== Pseudouridylate synthase RPUSD2 (RPUSD2), Homo sapiens (entries 1 to 198 of 396) ==

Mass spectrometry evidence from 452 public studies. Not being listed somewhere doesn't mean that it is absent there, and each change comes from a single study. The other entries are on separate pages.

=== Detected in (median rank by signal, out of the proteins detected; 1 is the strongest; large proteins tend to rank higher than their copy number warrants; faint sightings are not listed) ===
• SCaBER cells	rank 1300 of 5400 (1 study)
• mammary xenograft tumor (Homo sapiens with Mus musculus)	rank 1800 of 8100 (1 study)
• BE(2)-C cells	rank 1800 of 7400 (1 study)
• imBMEP-A cells	rank 1300 of 3500 (1 study)
• HMy2.C1R cells	rank 2100 of 7700 (1 study)
• TEX cells	rank 1900 of 6800 (1 study)
• RC-K8 cells	rank 2100 of 7800 (1 study)
• fibroblasts (Homo sapiens with Human betaherpesvirus 5)	rank 2000 of 6900 (1 study)
• cultured breast cell line	rank 2100 of 6900 (1 study)
• NALM-6 cells	rank 2300 of 8100 (1 study)
• AML cells	rank 2000 of 6200 (2 studies, 1000 to 2900)
• KBM-7 cells	rank 2200 of 7500 (1 study)
• lymphoma cell lines	rank 2500 of 9100 (1 study)
• PSN1 cells	rank 2500 of 8900 (1 study)
• osteosarcoma cells	rank 2200 of 7100 (1 study)
• MDA-MB-468 cells	rank 2500 of 8800 (2 studies, 1300 to 3700)
• 1BR3-hTERT cells	rank 2400 of 7400 (1 study)
• HEL cells	rank 2100 of 5500 (1 study)
• GP2d cells	rank 2200 of 6200 (1 study)
• JeKo-1 cells	rank 2100 of 5500 (1 study)
• JJN-3 cells	rank 2700 of 8400 (1 study)
• giant cell tumor of bone cells	rank 2400 of 7000 (1 study)
• differentiated neural progenitor cells	rank 2300 of 5900 (1 study)
• SEM cells	rank 2700 of 8100 (1 study)
• skin mast cells	rank 1600 of 2900 (1 study)
• pluripotent stem cells	rank 2300 of 5600 (1 study)
• LS180 cells	rank 3200 of 11000 (1 study)
• trophectoderm-like cells	rank 2900 of 8600 (1 study)
• prostate cancer organoids	rank 2600 of 7100 (1 study)
• Merkel cell carcinoma xenograft tumor (Homo sapiens with Mus musculus)	rank 3300 of 11000 (1 study)
• U937 cells	rank 2300 of 5400 (6 studies, 880 to 2700)
• fibroblasts (Homo sapiens with Murine respirovirus)	rank 2800 of 7300 (1 study)
• SUM159PT cells	rank 2700 of 6800 (2 studies, 2400 to 3000)
• THP-1 cells	rank 2500 of 6000 (11 studies, middle half 2000 to 3200)
• U1 cells (Homo sapiens with Human immunodeficiency virus 1)	rank 2700 of 6400 (1 study)
• SCC13 cells	rank 2200 of 4400 (1 study)
• mammary epithelial and breast cancer cell lines	rank 2200 of 4300 (1 study)
• Huh7 cells (Homo sapiens with MERS coronavirus)	rank 2800 of 6900 (1 study)
• HFFF2 cells (Homo sapiens with Human betaherpesvirus 5)	rank 2800 of 6800 (1 study)
• adipose tissue mast cells	rank 1800 of 3000 (1 study)
• RKO cells	rank 2500 of 5600 (8 studies, middle half 1900 to 3100)
• HAP1 cells	rank 2800 of 7100 (10 studies, middle half 2700 to 3700)
• HEL92.1.7 cells	rank 2600 of 5800 (1 study)
• PC-3 cells	rank 2900 of 7000 (6 studies, 2500 to 3900)
• A431/CCKBR cells	rank 2000 of 3500 (1 study)
• SK-N-BE(2) cells (Homo sapiens with Human alphaherpesvirus 3)	rank 2600 of 5600 (1 study)
• cancer cell lines	rank 2900 of 6900 (2 studies, 2800 to 2900)
• HaCaT cells	rank 2900 of 7100 (4 studies, 2200 to 4800)
• SET-2 cells	rank 2700 of 5900 (1 study)
• K562 cells	rank 2700 of 6200 (19 studies, middle half 2100 to 3100)
• HL-60 cells	rank 2600 of 5400 (3 studies, 2200 to 2600)
• H9 embryonic stem cells	rank 2400 of 4600 (1 study)
• fibroblasts	rank 3000 of 7000 (2 studies, 2800 to 3100)
• PANC-1 cells	rank 3100 of 7800 (3 studies, 3100 to 4100)
• LS1034 cells	rank 3200 of 7900 (1 study)
• HCT116 cells	rank 2800 of 6300 (21 studies, middle half 2400 to 3100)
• choroid plexus organoids	rank 2800 of 6300 (1 study)
• Kasumi-1 cells	rank 2000 of 3000 (1 study)
• IMR-32 cells	rank 2000 of 3200 (1 study)
• Ramos cells	rank 2700 of 5500 (4 studies, 2400 to 2800)
• K029A cells	rank 2900 of 6600 (1 study)
• CD8+ T cells	rank 1900 of 2900 (1 study)
• DU145 cells	rank 2800 of 6200 (2 studies, 1900 to 3800)
• SeAx cells	rank 2100 of 3500 (1 study)
• RS4;11 cells	rank 2800 of 5800 (1 study)
• NCI-H929 cells	rank 3300 of 8500 (1 study)
• MNT-1 cells	rank 2800 of 5800 (2 studies, 1600 to 3900)
• KM12SM cells	rank 3000 of 6700 (1 study)
• LM2 cells	rank 3100 of 7400 (1 study)
• KYSE-270 cells	rank 3300 of 8300 (1 study)
• Flp-In T-REx 293 cells	rank 3300 of 8300 (1 study)
• NCI-H1568 cells	rank 3100 of 7200 (1 study)
• MOLM-13 cells	rank 2600 of 4800 (4 studies, 1100 to 4300)
• KM12C cells	rank 3000 of 6800 (1 study)
• OV81.2 cells	rank 3100 of 7200 (1 study)
• 1321N1 cells	rank 3900 of 11000 (1 study)
• pancreatic cancer cells	rank 3100 of 7000 (2 studies, 3000 to 3200)
• skin fibroblasts	rank 3000 of 6500 (2 studies, 2800 to 3200)
• SK-N-BE(2) cells	rank 3000 of 6600 (2 studies, 2900 to 3200)
• HMC3 cells	rank 3400 of 8200 (1 study)
• MOLT-4 cells	rank 2800 of 5600 (2 studies, 2700 to 2900)
• SNU-C5 cells (Homo sapiens with Escherichia coli)	rank 3600 of 9100 (1 study)
• THP-1 cells (Homo sapiens with Semliki Forest virus)	rank 2600 of 4900 (1 study)
• KG-1 cells	rank 2900 of 6000 (1 study)
• A431 cells	rank 3400 of 8000 (2 studies, 3200 to 3600)
• LPS141 cells	rank 3100 of 6600 (1 study)
• Jurkat cells	rank 3200 of 7100 (10 studies, middle half 3000 to 3900)
• SIG-M5 cells	rank 2900 of 5800 (1 study)
• D283 Med cells	rank 3800 of 9600 (1 study)
• SW620 cells	rank 3100 of 6700 (4 studies, 2400 to 4000)
• T47D cells	rank 2700 of 4800 (1 study)
• SK-MEL-28 cells	rank 4000 of 11000 (1 study)
• embryoid bodies	rank 3300 of 7200 (1 study)
• MM6 cells	rank 3000 of 5900 (1 study)
• germinal vesicle oocytes	rank 3000 of 6000 (1 study)
• induced pluripotent stem cells	rank 3400 of 7800 (13 studies, middle half 3100 to 3800)
• LX-2 cells	rank 3400 of 7300 (2 studies, 1800 to 4900)
• OCI-AML5 cells	rank 3000 of 5900 (1 study)
• SD-1 cells	rank 3000 of 5700 (1 study)
• SU.86.86 cells	rank 3500 of 7900 (1 study)
• UT-7 cells	rank 3000 of 5900 (1 study)
• MM.1S cells	rank 3300 of 6800 (5 studies, 2900 to 3400)
• hESC-derived organoids	rank 3300 of 7200 (1 study)
• T cells	rank 2600 of 4200 (2 studies, 2400 to 2800)
• SNU-C5 cells	rank 3500 of 8000 (1 study)
• HEK293 cells	rank 3300 of 7100 (26 studies, middle half 3000 to 3900)
• colorectal cancer organoids	rank 3100 of 6200 (1 study)
• embryonic stem cells	rank 3400 of 7200 (5 studies, 2700 to 4300)
• OCI-AML3 cells	rank 2900 of 5200 (2 studies, 2600 to 3100)
• AMO-1 cells	rank 2500 of 3900 (2 studies, 1600 to 3400)
• MEL202 R625G-DEG cells	rank 3600 of 7900 (1 study)
• EOL-1 cells	rank 3100 of 5900 (1 study)
• mesangial cells	rank 3300 of 6800 (1 study)
• HCT-15 cells	rank 3100 of 5900 (2 studies, 1800 to 4400)
• NB1 cells	rank 3700 of 8300 (2 studies, 1900 to 5400)
• SK-MEL-147 cells	rank 3600 of 8000 (1 study)
• pancreatic neuroendocrine neoplasm	rank 3400 of 7000 (1 study)
• mobilized peripheral blood CD34+ cells	rank 3700 of 8300 (1 study)
• LS174T cells	rank 3100 of 6000 (1 study)
• iPSC-derived cardiomyocytes	rank 3800 of 8600 (2 studies, 3000 to 4500)
• DLD-1 cells	rank 3600 of 7800 (4 studies, 2600 to 4500)
• A375 cells	rank 3200 of 6200 (10 studies, middle half 2700 to 3500)
• HaCaT cells (Homo sapiens with Human alphaherpesvirus 1)	rank 3100 of 5800 (1 study)
• MV4-11 cells	rank 3400 of 6700 (5 studies, 2500 to 4800)
• hematopoietic stem cells	rank 2400 of 3500 (1 study)
• PLB-985 cells	rank 3200 of 5900 (1 study)
• OVCAR-8 cells	rank 3400 of 6600 (1 study)
• NB4 cells	rank 3200 of 6000 (1 study)
• KMS-34 cells	rank 2800 of 4700 (1 study)
• PL-21 cells	rank 3100 of 5700 (1 study)
• fibroblasts (Homo sapiens with human cytomegalovirus)	rank 3400 of 6600 (1 study)
• Huh7 cells (Homo sapiens with SARS coronavirus)	rank 3400 of 6500 (1 study)
• H460 cells	rank 3400 of 6500 (1 study)
• ME-1 cells	rank 3200 of 5800 (1 study)
• CD34+ hematopoietic stem/progenitor cells	rank 3500 of 7000 (1 study)
• HFFF-TERT fibroblasts (Homo sapiens with Human betaherpesvirus 5)	rank 3500 of 7000 (2 studies, 3200 to 3800)
• Ewing sarcoma cells	rank 3600 of 7300 (1 study)
• SK-N-BE(2)-C cells	rank 2900 of 4700 (1 study)
• HEK293T cells	rank 3400 of 6400 (24 studies, middle half 3000 to 4300)
• leukemic stem/progenitor cells	rank 3700 of 7800 (1 study)
• MUTZ-3 cells	rank 2700 of 4200 (1 study)
• GSC456 glioblastoma stem cells	rank 3500 of 7000 (1 study)
• Hep3B2.1-7 cells	rank 3400 of 6600 (1 study)
• HCCLM3 cells	rank 3200 of 5800 (1 study)
• KG-1a cells	rank 3300 of 6000 (1 study)
• 2-cell embryo	rank 3300 of 6100 (1 study)
• U2OS cells	rank 3600 of 7000 (10 studies, middle half 2700 to 4300)
• bone marrow mesenchymal stem cells	rank 3600 of 7100 (1 study)
• BLM cells	rank 3700 of 7700 (1 study)
• NCI-H292 cells	rank 3300 of 6000 (1 study)
• cultured cancer cells	rank 3900 of 8300 (1 study)
• iPSC-derived neuronal cells	rank 3800 of 7600 (1 study)
• HLE-B3 cells	rank 2900 of 4600 (1 study)
• SW480 cells	rank 3700 of 7400 (6 studies, 3000 to 5500)
• HT-1080 cells	rank 4000 of 8500 (2 studies, 3400 to 4700)
• naive pluripotent stem cells	rank 2800 of 4300 (1 study)
• GAMG cells	rank 3700 of 7400 (1 study)
• T-ALL cells	rank 3800 of 7500 (1 study)
• T2 cells	rank 3000 of 4700 (1 study)
• T-REx-293 cells	rank 3700 of 7100 (2 studies, 2900 to 4400)
• MEG-01 cells	rank 3700 of 7300 (2 studies, 3100 to 4300)
• A673 cells	rank 3500 of 6300 (1 study)
• Ewing sarcoma xenograft tumors (Homo sapiens with Mus musculus)	rank 3300 of 5600 (1 study)
• OCI-AML2 cells	rank 3200 of 5200 (2 studies, 3000 to 3300)
• MIA PaCa-2 cells	rank 3700 of 7000 (3 studies, 3300 to 4300)
• bronchial epithelial cells	rank 3200 of 5500 (1 study)
• SKM-1 cells	rank 3400 of 6000 (1 study)
• SK-N-SH cells (Homo sapiens with Severe acute respiratory syndrome coronavirus 2)	rank 3000 of 4600 (1 study)
• U-87 MG cells	rank 3800 of 7400 (1 study)
• HFFF-TERT fibroblasts (Homo sapiens with Vaccinia virus)	rank 3700 of 6900 (2 studies, 3600 to 3800)
• Mono-Mac-6 cells	rank 3400 of 6000 (1 study)
• A549 cells	rank 4000 of 8000 (9 studies, middle half 3800 to 4500)
• ML-2 cells	rank 3400 of 5800 (1 study)
• A549 cells (Homo sapiens with Influenza A virus)	rank 4200 of 8800 (2 studies, 3200 to 5200)
• HFFF-TERT fibroblasts	rank 3700 of 6900 (2 studies, 3600 to 3800)
• neural progenitor cells	rank 3600 of 6500 (2 studies, 3400 to 3800)
• bronchial epithelial cells (Homo sapiens with Severe acute respiratory syndrome coronavirus 2)	rank 3300 of 5400 (1 study)
• DAOY cells	rank 3800 of 7000 (1 study)
• MD55A3 cells	rank 3900 of 7700 (1 study)
• SKOV3-IP1 cells	rank 3600 of 6300 (1 study)
• SNU-423 cells	rank 3700 of 6600 (1 study)
• keratinocytes	rank 3000 of 4300 (1 study)
• 143B cells	rank 3000 of 4500 (1 study)
• A-498 cells	rank 3900 of 7400 (1 study)
• HEK293A cells	rank 3000 of 4400 (1 study)
• OECM-1 cells	rank 3700 of 6700 (1 study)
• LNCaP AI cells	rank 3700 of 6700 (1 study)
• left atrium	rank 3300 of 5300 (1 study)
• bronchial epithelial cells (Homo sapiens with Severe acute respiratory syndrome-related coronavirus)	rank 3300 of 5400 (1 study)
• melanoma cells	rank 3900 of 7400 (1 study)
• OCI-Ly1 cells	rank 4100 of 7900 (1 study)
• neural stem cells	rank 4200 of 8400 (2 studies, 3600 to 4700)
• VL-17A cells	rank 3600 of 6100 (1 study)
• NCI-H1975 cells	rank 4100 of 7900 (1 study)
• A549-ACE2 cells (Homo sapiens with Severe acute respiratory syndrome coronavirus 2)	rank 3500 of 5700 (3 studies, 3200 to 3900)
• TIG-3 cells	rank 3800 of 6700 (1 study)
• Caco-2 cells	rank 3600 of 6000 (2 studies, 3100 to 4100)
• MDA-MB-231 cells	rank 3700 of 6400 (12 studies, middle half 3200 to 4100)